Title: Positive-mode metabolite profile of Toxoplasma gondii tachyzoites grown in human myotubes

Toxoplasma gondii tachyzoites are the fast-replicating stage of this apicomplexan parasite. They were grown inside human KD3 myotubes, which are differentiated skeletal muscle cells, with water added as a solvent control. The parasites were then released by needle passage and filter-purified. Extracts were run by HILIC LC-MS in positive ion mode.

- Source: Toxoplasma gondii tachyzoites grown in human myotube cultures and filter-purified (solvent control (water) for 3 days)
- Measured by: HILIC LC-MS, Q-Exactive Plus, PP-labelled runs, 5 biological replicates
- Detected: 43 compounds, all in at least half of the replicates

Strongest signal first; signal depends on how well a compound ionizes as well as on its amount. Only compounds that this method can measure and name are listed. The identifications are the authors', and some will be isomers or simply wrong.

- Glutamic acid
- Adenosine
- Trimethyllysine
- Methylnicotinamide
- Nicotinamide
- Isoleucine
- Crotonic acid | detected in 4 of 5
- Choline | detected in 4 of 5
- Proline
- Carnitine
- Valine
- Creatine | detected in 4 of 5
- CAR 2:0
- Arginine
- Phenylalanine
- Betaine
- Alanine
- Lysine | detected in 3 of 5
- Pantothenic acid | detected in 3 of 5
- Inosine
- Dimethylarginine
- Histamine | detected in 4 of 5
- Cytidine
- Taurine
- Cytosine
- Pyroglutamic acid | detected in 3 of 5
- Hypoxanthine | detected in 4 of 5
- Acetylglutamine | detected in 3 of 5
- N-Acetylarginine
- Creatinine | detected in 3 of 5
- Guanosine
- Glycerophosphoethanolamine
- Methylglutamine | detected in 4 of 5
- Methylcytosine | detected in 3 of 5
- Uracil | detected in 4 of 5
- Nicotinic acid
- UDP-N-acetylglucosamine
- N-Acetylaspartic acid | detected in 4 of 5
- Uridine | detected in 4 of 5
- Coenzyme Q7
- Serine
- Threonine 3-phosphate
- Decanoic acid | detected in 4 of 5

Glutamic acid leads the profile, followed by diethanolamine, adenosine and several methylated or carnitine-related compounds: trimethyllysine, methylnicotinamide, carnitine and acetylcarnitine. Some host myotube material may remain despite filtration.